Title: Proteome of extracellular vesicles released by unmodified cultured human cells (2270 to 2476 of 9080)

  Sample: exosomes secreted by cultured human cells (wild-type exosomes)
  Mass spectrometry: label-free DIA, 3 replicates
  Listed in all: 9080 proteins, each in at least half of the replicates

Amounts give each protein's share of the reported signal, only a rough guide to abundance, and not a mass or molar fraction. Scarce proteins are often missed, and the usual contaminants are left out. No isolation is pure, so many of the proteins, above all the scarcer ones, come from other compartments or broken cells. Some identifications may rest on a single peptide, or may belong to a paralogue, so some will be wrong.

INTS9: 54 ppm, known location: nucleus and cytoplasm; PRPF40A: 54 ppm, known location: nucleus; LRRC37A2/LRRC37A: 54 ppm, known location: membrane; NDE1: 54 ppm, known location: cytoplasm and cytoskeleton; RAB5B: 54 ppm, known location: cell membrane and early endosome membrane; MBLAC2: 54 ppm, known location: endoplasmic reticulum and cell membrane; SAFB: 54 ppm, known location: nucleus; ZNHIT6: 54 ppm; CBX5: 54 ppm, known location: nucleus and chromosome; SEMA3A: 54 ppm, known location: secreted; MPZL1: 54 ppm, known location: membrane; DOCK1: 54 ppm, known location: cytoplasm and membrane; NUP98: 54 ppm, known location: nucleus and nuclear pore complex; SERINC5: 54 ppm, known location: cell membrane and cytoplasm; MZT1: 54 ppm, known location: cytoplasm and cytoskeleton; SPR: 54 ppm, known location: cytoplasm; COMMD10: 54 ppm, known location: cytoplasm and nucleus; PRKCI: 54 ppm, known location: cytoplasm and membrane; NUMB: 54 ppm, known location: cell membrane and endosome membrane; CNOT2: 53 ppm, known location: cytoplasm and nucleus; DIAPH3: 53 ppm, known location: cytoplasm and nucleus; HMOX1: 53 ppm, known location: endoplasmic reticulum; MYO1D: 53 ppm, known location: cytoplasm and perikaryon; NUCB2: 53 ppm, known location: Golgi and membrane; EIF2B2: 53 ppm, known location: cytoplasm and cytosol; KANSL3: 53 ppm, known location: nucleus and mitochondrion.
RBM12: 53 ppm, known location: nucleus; ATP1B1: 53 ppm, known location: cell membrane and apical cell membrane; FJX1: 53 ppm, known location: secreted; ARHGEF11: 53 ppm, known location: cytoplasm and membrane; ARF5: 53 ppm, known location: Golgi and cytoplasm; NADSYN1: 53 ppm; THOC6: 53 ppm, known location: nucleus; HRAS: 53 ppm, known location: cell membrane and Golgi; GFUS: 53 ppm; OLFML2A: 53 ppm, known location: secreted; CHAF1B: 53 ppm, known location: nucleus and cytoplasm; EDC3: 53 ppm, known location: cytoplasm and p-body; GRIPAP1: 52 ppm, known location: early endosome membrane and recycling endosome membrane; CPVL: 52 ppm; LSM7: 52 ppm, known location: nucleus; HDAC2: 52 ppm, known location: nucleus and cytoplasm; TXNDC17: 52 ppm, known location: cytoplasm; TXNDC9: 52 ppm, known location: cytoplasm and nucleus; THSD4: 52 ppm, known location: secreted and extracellular space; SLC6A8: 52 ppm, known location: cell membrane and apical cell membrane; GPATCH11: 52 ppm, known location: chromosome and centromere; DYNLL2: 52 ppm, known location: cytoplasm and cytoskeleton; PFDN6: 52 ppm; SPART: 52 ppm, known location: cytoplasm and midbody; MPST: 52 ppm, known location: cytoplasm and mitochondrion; MICALL1: 52 ppm, known location: recycling endosome membrane and late endosome membrane.
LAMTOR4: 52 ppm, known location: lysosome; MAN2C1: 52 ppm, known location: cytoplasm; DHPS: 52 ppm; LDLR: 52 ppm, known location: cell membrane and membrane; SVIP: 52 ppm, known location: membrane and smooth endoplasmic reticulum membrane; HAUS7: 52 ppm, known location: cytoplasm and cytoskeleton; TUBGCP4: 52 ppm, known location: cytoplasm and cytoskeleton; KIF15: 52 ppm, known location: cytoplasm and cytoskeleton; CAMK1: 51 ppm, known location: cytoplasm and nucleus; S100A13: 51 ppm, known location: cytoplasm and secreted; GNB4: 51 ppm; YEATS2: 51 ppm, known location: nucleus; DNAJC2: 51 ppm, known location: nucleus and cytoplasm; TUBA3C/TUBA3D: 51 ppm, known location: cytoplasm and cytoskeleton; ISYNA1: 51 ppm, known location: cytoplasm; MOCOS: 51 ppm; SPC25: 51 ppm, known location: nucleus and chromosome; RAB22A: 51 ppm, known location: endosome membrane and cell membrane; GNL3L: 51 ppm, known location: nucleus and nucleolus; LSM3: 51 ppm, known location: nucleus; RAD21: 51 ppm, known location: nucleus and chromosome; SEPTIN7: 51 ppm, known location: cytoplasm and chromosome; MTX3: 51 ppm, known location: mitochondrion; GTF3C2: 51 ppm, known location: nucleus; FLAD1: 51 ppm, known location: mitochondrion and cytoplasm; ENPP4: 51 ppm, known location: cell membrane.
ATP5F1A: 51 ppm, known location: mitochondrion and cell membrane; CCDC91: 51 ppm, known location: membrane and Golgi; MESD: 51 ppm, known location: endoplasmic reticulum; SEPTIN2: 51 ppm, known location: cytoplasm and cytoskeleton; RAD23B: 51 ppm, known location: nucleus and cytoplasm; EDRF1: 51 ppm, known location: nucleus; BECN1: 51 ppm, known location: cytoplasm and Golgi; DDX47: 51 ppm, known location: nucleus and nucleolus; OSBPL6: 50 ppm, known location: cytoplasm and cytosol; ARAF: 50 ppm; TRAF6: 50 ppm, known location: cytoplasm and cell cortex; TSC1: 50 ppm, known location: lysosome and cytoplasm; ARL8B: 50 ppm, known location: late endosome membrane and lysosome; EXOSC3: 50 ppm, known location: cytoplasm and nucleus; PFKFB2: 50 ppm; THOC3: 50 ppm, known location: nucleus; RCCD1: 50 ppm, known location: chromosome; MYEF2: 50 ppm, known location: nucleus; SLC16A1: 50 ppm, known location: cell membrane and basolateral cell membrane; RAB4A: 50 ppm, known location: membrane and cytoplasm; INTS11: 50 ppm, known location: nucleus and cytoplasm; CDAN1: 50 ppm, known location: cytoplasm and nucleus; WDR4: 50 ppm, known location: nucleus and chromosome; DFFB: 50 ppm, known location: cytoplasm and nucleus; DYNLT1: 50 ppm, known location: Golgi and cytoplasm; MZT2B: 50 ppm, known location: cytoplasm and cytoskeleton.
STK38L: 50 ppm, known location: cytoplasm and cytoskeleton; SET: 50 ppm, known location: cytoplasm and cytosol; KDM1A: 50 ppm, known location: nucleus and chromosome; ATF7IP: 50 ppm, known location: nucleus; ANK3: 50 ppm, known location: cytoplasm and cytoskeleton; AARSD1: 50 ppm, known location: cytoplasm; CD2BP2: 50 ppm, known location: cytoplasm and nucleus; RPLP1: 49 ppm; NQO1: 49 ppm, known location: cytoplasm and cytosol; DNM3: 49 ppm, known location: cytoplasm and cytoskeleton; UBIAD1: 49 ppm, known location: endoplasmic reticulum and Golgi; IFT140: 49 ppm, known location: cytoplasm and cytoskeleton; TYK2: 49 ppm; RIOK3: 49 ppm, known location: cytoplasm; RBMX: 49 ppm, known location: nucleus; TRMT1: 49 ppm, known location: mitochondrion and nucleus; CBFB: 49 ppm, known location: nucleus; SURF4: 49 ppm, known location: endoplasmic reticulum and Golgi; KEAP1: 49 ppm, known location: cytoplasm and nucleus; PFDN1: 49 ppm; KLC2: 49 ppm, known location: cytoplasm and cytoskeleton; NAA10: 49 ppm, known location: cytoplasm and nucleus; CBL: 49 ppm, known location: cytoplasm and cell membrane; PSPH: 49 ppm, known location: cytoplasm and cytosol; DLG1: 49 ppm, known location: cell membrane and basolateral cell membrane; CD46: 49 ppm, known location: cytoplasmic vesicle and secretory vesicle.
WDR36: 49 ppm, known location: nucleus and nucleolus; OXSR1: 49 ppm, known location: cytoplasm; FHOD1: 48 ppm, known location: cytoplasm and cytoskeleton; LAMP2: 48 ppm, known location: lysosome and endosome membrane; CIAO1: 48 ppm, known location: cytoplasm; EXT2: 48 ppm, known location: Golgi and endoplasmic reticulum; NUDC: 48 ppm, known location: cytoplasm and cytoskeleton; AGTRAP: 48 ppm, known location: endoplasmic reticulum and Golgi; PHAF1: 48 ppm, known location: cytoplasm and preautophagosomal structure; CTU1: 48 ppm, known location: cytoplasm; GSR: 48 ppm, known location: mitochondrion and cytoplasm; ACP1: 48 ppm, known location: cytoplasm; GFOD2: 48 ppm, known location: secreted and extracellular space; B4GALT1: 48 ppm, known location: Golgi and cell membrane; TOR1B: 48 ppm, known location: endoplasmic reticulum and nucleus; STEAP3: 48 ppm, known location: endosome membrane; SH3GLB2: 48 ppm, known location: cytoplasm; NHLRC2: 48 ppm, known location: cytoplasm and cytosol; NUBP2: 48 ppm, known location: nucleus and cytoplasm; HDHD2: 48 ppm; HYCC1: 48 ppm, known location: cytoplasm and cytosol; HTRA2: 48 ppm, known location: mitochondrion and endoplasmic reticulum; PRKACB: 48 ppm, known location: cytoplasm and cell membrane; MAN1A2: 48 ppm, known location: Golgi; ATP11C: 48 ppm, known location: cell membrane and endoplasmic reticulum; LGALS3: 48 ppm, known location: cytoplasm and nucleus.
COG4: 48 ppm, known location: cytoplasm and cytosol; PBK: 48 ppm; USP34: 48 ppm; MED27: 48 ppm, known location: nucleus; PWP2: 48 ppm, known location: nucleus and nucleolus; TSPAN9: 48 ppm, known location: membrane; EXOSC10: 47 ppm, known location: cytoplasm and nucleus; DSTN: 47 ppm; EML3: 47 ppm, known location: cytoplasm and cytoskeleton; NCAPD3: 47 ppm, known location: nucleus; PIP4K2A: 47 ppm, known location: cell membrane and nucleus; GOLGA4: 47 ppm, known location: cytoplasm and Golgi; ANO6: 47 ppm, known location: cell membrane; TCF25: 47 ppm, known location: nucleus and cytoplasm; TATDN1: 47 ppm, known location: nucleus; IRF3: 47 ppm, known location: cytoplasm and nucleus; PM20D2: 47 ppm; METTL1: 47 ppm, known location: nucleus; BBS7: 47 ppm, known location: cell projection and cilium membrane; EPHB2: 47 ppm, known location: cell membrane and cell projection; SH3BP1: 47 ppm, known location: cell projection and cell junction; RAB9A: 47 ppm, known location: cell membrane and endoplasmic reticulum; KIF2A: 47 ppm, known location: cytoplasm and cytoskeleton; SRC: 47 ppm, known location: cell membrane and mitochondrion; MAGOH: 47 ppm, known location: nucleus and cytoplasm; STK38: 47 ppm, known location: nucleus and cytoplasm.
STRIP1: 47 ppm, known location: cytoplasm; GPC3: 47 ppm, known location: cell membrane; NPNT: 47 ppm, known location: secreted and extracellular space; INSR: 47 ppm, known location: cell membrane and late endosome; GLE1: 47 ppm, known location: nucleus and cytoplasm; TOR3A: 47 ppm, known location: cytoplasm and endoplasmic reticulum; SNRPD1: 47 ppm, known location: cytoplasm and cytosol; LRSAM1: 46 ppm, known location: cytoplasm; CDC42BPA: 46 ppm, known location: cytoplasm and cell projection; SLC37A3: 46 ppm, known location: endoplasmic reticulum and lysosome; THYN1: 46 ppm, known location: nucleus; PARD6G: 46 ppm, known location: cytoplasm and cell membrane; DBNL: 46 ppm, known location: cytoplasm and cytoskeleton; P4HA1: 46 ppm, known location: endoplasmic reticulum; TLN2: 46 ppm, known location: cytoplasm and cell junction; HLCS: 46 ppm, known location: cytoplasm and mitochondrion; MTMR2: 46 ppm, known location: cytoplasm and early endosome membrane; POGLUT2: 46 ppm, known location: endoplasmic reticulum; PUS1: 46 ppm, known location: mitochondrion and nucleus; CHD8: 46 ppm, known location: nucleus; MAP3K20: 46 ppm, known location: cytoplasm and nucleus; TRMT61A: 46 ppm, known location: nucleus; STX16: 46 ppm, known location: Golgi and cytoplasm; FABP5: 46 ppm, known location: cytoplasm and nucleus; CEP350: 46 ppm, known location: cytoplasm and cytoskeleton.